== Homo sapiens USP6 (Ubiquitin carboxyl-terminal hydrolase 6) ==

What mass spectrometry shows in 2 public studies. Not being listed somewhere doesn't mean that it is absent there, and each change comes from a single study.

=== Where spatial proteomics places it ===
* cytosol | NCI-H727 cells

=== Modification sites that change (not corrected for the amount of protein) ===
* S1214 phosphorylation (P35125): activation for 6 h vs unstimulated [human Jurkat T cells]: 1.6× lower (n=3)
* S1214 phosphorylation (P35125): activation for 18 h vs unstimulated [human Jurkat T cells]: 1.8× lower (n=3)